# TDRKH (Tudor and KH domain-containing protein) in Homo sapiens (entries 1 to 172 of 345)

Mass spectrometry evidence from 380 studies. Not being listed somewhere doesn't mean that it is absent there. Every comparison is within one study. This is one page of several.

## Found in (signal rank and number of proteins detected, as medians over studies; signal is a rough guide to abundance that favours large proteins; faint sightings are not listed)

  germinal vesicle oocytes	rank 270 of 6000 (1 study)
  oocytes	rank 170 of 1900 (1 study)
  NCI-H929 cells	rank 860 of 8500 (1 study)
  JJN-3 cells	rank 900 of 8400 (1 study)
  testis	rank 1200 of 3900 (2 studies, 1100 to 1200)
  NCI-H660 cells	rank 1900 of 9500 (1 study)
  KCNR cells	rank 1800 of 8700 (1 study)
  Mast97 cells	rank 1900 of 8700 (1 study)
  MAST109 cells	rank 1900 of 8700 (1 study)
  OV231 cells	rank 1900 of 7200 (1 study)
  RC-K8 cells	rank 2000 of 7800 (1 study)
  PEO1 cells	rank 1800 of 6300 (1 study)
  iPSC-derived neural cells	rank 2200 of 8300 (1 study)
  NCI-H1568 cells	rank 2100 of 7200 (1 study)
  jejunal enteroids	rank 2000 of 6700 (1 study)
  peripheral blood AML blasts	rank 2100 of 5500 (1 study)
  MCF7 and T47D cells	rank 2400 of 7400 (1 study)
  iPSC-derived macrophages	rank 2400 of 7200 (2 studies, 2000 to 2900)
  CD4+ CAR-T cells	rank 2100 of 5100 (1 study)
  prefrontal cortex	rank 2700 of 8500 (1 study)
  peripheral blood leukemia cells	rank 2200 of 5500 (1 study)
  RPMI-8226 cells	rank 2400 of 6200 (2 studies, 1800 to 3000)
  metastatic pancreatic ductal adenocarcinoma tumor	rank 2500 of 7000 (1 study)
  neuroblastoma cells	rank 1900 of 3800 (1 study)
  ovarian clear cell carcinoma cells	rank 2400 of 6100 (1 study)
  DAOY cells	rank 2600 of 7000 (1 study)
  LNCaP AI cells	rank 2500 of 6700 (1 study)
  diffuse intrinsic pontine glioma cells	rank 1600 of 2600 (1 study)
  prostate tumor orthograft (Homo sapiens with Mus musculus)	rank 1700 of 3100 (1 study)
  HCCLM3 cells	rank 2400 of 5800 (1 study)
  CD8+ CAR-T cells	rank 2500 of 6400 (1 study)
  LS174T cells	rank 2500 of 6000 (1 study)
  D283 Med cells	rank 3200 of 9600 (1 study)
  451Lu cells	rank 2100 of 4000 (1 study)
  MCF-7 cells	rank 2600 of 6400 (19 studies, middle half 2100 to 3000)
  T47D cells	rank 2500 of 5600 (5 studies, 2100 to 3100)
  WaGa cells (Homo sapiens with Merkel cell polyomavirus)	rank 2100 of 4200 (1 study)
  HMC3 cells	rank 3000 of 8100 (2 studies, 2700 to 3300)
  DU145 cells	rank 2700 of 6200 (2 studies, 2300 to 3000)
  embryoid bodies	rank 2900 of 7200 (1 study)
  KYSE-270 cells	rank 3100 of 8300 (1 study)
  OV81.2 cells	rank 2900 of 7200 (1 study)
  iPSC-derived neuronal cells	rank 3000 of 7600 (1 study)
  middle temporal gyrus	rank 2000 of 3200 (1 study)
  luminal progenitor cells	rank 2700 of 5800 (1 study)
  NB1 cells	rank 3200 of 8300 (2 studies, 1700 to 4600)
  N/TERT-1 keratinocytes	rank 2900 of 6900 (1 study)
  Flp-In T-REx 293 cells	rank 3200 of 8300 (1 study)
  cultured breast cell line	rank 3000 of 6900 (1 study)
  SK-N-BE(2) cells	rank 2900 of 6600 (2 studies, 2500 to 3200)
  Caco-2 cells	rank 3100 of 7400 (1 study)
  Caco-2 cells (Homo sapiens with Severe acute respiratory syndrome coronavirus 2)	rank 3100 of 7400 (1 study)
  SK-N-BE(2)-C cells	rank 2500 of 4700 (1 study)
  COR-L24 cells	rank 3400 of 8500 (1 study)
  TT cells	rank 3400 of 8100 (1 study)
  sensorimotor cortex	rank 2100 of 3200 (1 study)
  BE(2)-C cells	rank 3300 of 7400 (1 study)
  blood platelets	rank 2500 of 4100 (1 study)
  proximal tubular epithelial cells	rank 3100 of 6400 (1 study)
  iPSC-derived neurons	rank 3500 of 8100 (3 studies, 2500 to 4200)
  VCaP cells	rank 3100 of 6300 (2 studies, 2400 to 3800)
  HEK293 cells	rank 3300 of 7100 (22 studies, middle half 3100 to 3900)
  induced pluripotent stem cells	rank 3500 of 7800 (12 studies, middle half 3300 to 4300)
  temporal cortex	rank 2700 of 4800 (2 studies, 2200 to 3300)
  Calu-3 cells	rank 3400 of 7400 (2 studies, 2600 to 4200)
  MIA PaCa-2 cells	rank 3200 of 6500 (6 studies, 2500 to 4300)
  T-ALL cells	rank 3400 of 7500 (1 study)
  BeWo b30 cells	rank 2500 of 4000 (1 study)
  cerebellum	rank 2500 of 3800 (2 studies, 2300 to 2600)
  OPM-2 cells	rank 3600 of 8100 (1 study)
  H1299 cells	rank 3500 of 7500 (2 studies, 2400 to 4600)
  PC-3 cells	rank 3400 of 6900 (7 studies, 3000 to 4200)
  SH-SY5Y cells	rank 3500 of 7500 (9 studies, middle half 3100 to 4100)
  medulloblastoma	rank 3500 of 7200 (1 study)
  OVCAR-8 cells	rank 3300 of 6600 (1 study)
  HLE-B3 cells	rank 2800 of 4600 (1 study)
  NCI-H1975 cells	rank 3600 of 7900 (1 study)
  BT-20 cells	rank 3700 of 8100 (1 study)
  PeTa cells	rank 2500 of 3700 (1 study)
  pancreatic cancer cells	rank 3100 of 5900 (2 studies, 2400 to 3900)
  HEK293T cells	rank 3500 of 7100 (21 studies, middle half 2800 to 4000)
  Jurkat cells	rank 3600 of 7500 (8 studies, middle half 3200 to 4000)
  iPSC-derived astrocytes	rank 3300 of 6100 (2 studies, 3000 to 3600)
  MFM223 and MDA-MB-231 cells	rank 3500 of 6900 (1 study)
  OVCAR-3 cells	rank 3900 of 8700 (2 studies, 1600 to 6100)
  NCI-H2030 cells	rank 3100 of 5600 (2 studies, 2800 to 3500)
  neural stem cells	rank 3800 of 8400 (2 studies, 3800 to 3900)
  HCC1937 cells	rank 2700 of 4100 (1 study)
  stem cell-derived islets	rank 2900 of 4700 (1 study)
  LNCaP cells	rank 3400 of 6300 (5 studies, 1400 to 4300)
  cerebral cortex	rank 3300 of 6200 (2 studies, 3300 to 3400)
  RKO cells	rank 3500 of 6600 (2 studies, 2700 to 4200)
  HUVEC-CS cells	rank 3300 of 5900 (1 study)
  Calu-3 cells (Homo sapiens with Severe acute respiratory syndrome coronavirus 2)	rank 3700 of 7400 (3 studies, 2900 to 4200)
  A549-ACE2 cells (Homo sapiens with Severe acute respiratory syndrome coronavirus 2)	rank 3300 of 5700 (1 study)
  lung tumor	rank 3200 of 5300 (2 studies, 2400 to 3900)
  pancreatic neuroendocrine neoplasm	rank 3700 of 7000 (1 study)
  HAP1 cells	rank 3700 of 7200 (4 studies, 2900 to 4300)
  CD4+ T cells	rank 3900 of 7700 (2 studies, 3500 to 4200)
  MOLT-4 cells	rank 3500 of 6100 (1 study)
  differentiated neural progenitor cells	rank 3400 of 5900 (1 study)
  A549 cells (Homo sapiens with Influenza A virus)	rank 4200 of 8800 (2 studies, 3300 to 5000)
  LS180 cells	rank 4600 of 11000 (1 study)
  perirhinal cortex	rank 3100 of 4900 (1 study)
  cultured cancer cells	rank 4100 of 8300 (1 study)
  MD55A3 cells	rank 4000 of 7700 (1 study)
  MDA-MB-468 cells	rank 3700 of 6700 (3 studies, 2600 to 4300)
  bile duct	rank 3100 of 4600 (1 study)
  BT-549 cells	rank 3900 of 7200 (2 studies, 3800 to 3900)
  cancer cell lines	rank 3800 of 6900 (2 studies, 3400 to 4200)
  K562 cells	rank 3800 of 7100 (9 studies, middle half 3500 to 4800)
  MNT-1 cells	rank 3500 of 5800 (2 studies, 2100 to 4800)
  T-REx-293 cells	rank 3900 of 7100 (2 studies, 3600 to 4100)
  cortical organoids	rank 3600 of 6100 (1 study)
  embryonic stem cells	rank 4400 of 9000 (3 studies, 2800 to 5100)
  GSC456 glioblastoma stem cells	rank 3900 of 7000 (1 study)
  MDA-MB-231 cells	rank 4000 of 7300 (8 studies, middle half 3500 to 4300)
  A549 cells (Homo sapiens with Human adenovirus C serotype 5)	rank 3500 of 5600 (1 study)
  AMO-1 cells	rank 3400 of 5300 (1 study)
  SW480 cells	rank 4200 of 8200 (4 studies, 2700 to 5000)
  MM.1S cells	rank 3900 of 6800 (3 studies, 2800 to 4100)
  SK-N-BE(2) cells (Homo sapiens with Human alphaherpesvirus 3)	rank 3500 of 5600 (1 study)
  CA1 region of hippocampus	rank 3400 of 5300 (1 study)
  A549 cells	rank 4000 of 7300 (16 studies, middle half 3400 to 4900)
  neural progenitor cells	rank 4000 of 7300 (3 studies, 3500 to 4200)
  LX-2 cells	rank 4000 of 7300 (2 studies, 3400 to 4700)
  KMS-34 cells	rank 3200 of 4700 (1 study)
  A549-ACE2 cells	rank 3600 of 5700 (1 study)
  bladder cancer cell lines	rank 3300 of 4900 (1 study)
  hippocampus	rank 3500 of 5300 (1 study)
  urothelial cells	rank 4100 of 7500 (1 study)
  HCT116 cells	rank 4400 of 8500 (4 studies, 3500 to 6600)
  HEK293T cells (Homo sapiens with Severe acute respiratory syndrome coronavirus 2)	rank 3500 of 5200 (1 study)
  monocyte-derived macrophages	rank 3600 of 5700 (1 study)
  liver spheroids	rank 3700 of 5900 (1 study)
  A549-ACE2 cells (Homo sapiens with Severe acute respiratory syndrome-related coronavirus)	rank 3600 of 5700 (1 study)
  retinal pigment epithelium	rank 4100 of 7100 (1 study)
  T cells	rank 3500 of 5400 (1 study)
  liver	rank 3600 of 5600 (5 studies, 2100 to 4200)
  U937 cells	rank 3900 of 6400 (1 study)
  293T cells	rank 4200 of 7600 (1 study)
  ARPE-19 cells	rank 4400 of 8300 (1 study)
  jejunal enterocytes	rank 3800 of 6200 (1 study)
  prostate cancer cells	rank 4800 of 9600 (1 study)
  H441 cells	rank 4300 of 7700 (2 studies, 4000 to 4600)
  hepatocytes	rank 3500 of 5200 (1 study)
  Huh7 cells (Homo sapiens with SARS coronavirus)	rank 3900 of 6500 (1 study)
  urothelial cells (Homo sapiens with BK polyomavirus)	rank 4200 of 7500 (1 study)
  BT-474 cells	rank 4300 of 7700 (2 studies, 3300 to 5400)
  293T cells (Homo sapiens with Severe acute respiratory syndrome coronavirus 2)	rank 4300 of 7600 (1 study)
  iPSC-derived cardiomyocytes	rank 4600 of 8600 (2 studies, 3800 to 5300)
  hippocampal graft (Homo sapiens with Mus musculus)	rank 4300 of 7600 (1 study)
  breast	rank 3800 of 5900 (1 study)
  white matter	rank 4100 of 6900 (1 study)
  lung adenocarcinoma cells	rank 4200 of 7100 (2 studies, 2600 to 5700)
  telencephalic organoids	rank 3800 of 5900 (1 study)
  trophectoderm-like cells	rank 4600 of 8600 (1 study)
  SW620 cells	rank 4400 of 7900 (1 study)
  peripheral blood mononuclear cells	rank 4100 of 6600 (1 study)
  A431 cells	rank 4500 of 7900 (1 study)
  NCI-H292 cells	rank 3900 of 6000 (1 study)
  22Rv1 cells	rank 3900 of 6000 (4 studies, 2300 to 4200)
  VL-17A cells	rank 3900 of 6100 (1 study)
  iPSC-derived midbrain dopaminergic neurons	rank 4200 of 6800 (2 studies, 3600 to 4700)
  MDA-MB-231-LM2 cells	rank 3800 of 5600 (1 study)
  microglia	rank 4300 of 7200 (1 study)
  Huh7 cells (Homo sapiens with Severe acute respiratory syndrome coronavirus 2)	rank 4400 of 7600 (1 study)
  NALM-6 cells	rank 4600 of 8100 (1 study)
  PANC-1 cells	rank 4500 of 7800 (3 studies, 3200 to 5900)
  cerebral organoids	rank 4200 of 6800 (5 studies, 3100 to 5000)
  SK-MEL-28 cells	rank 5400 of 11000 (1 study)
  SU.86.86 cells	rank 4600 of 7900 (1 study)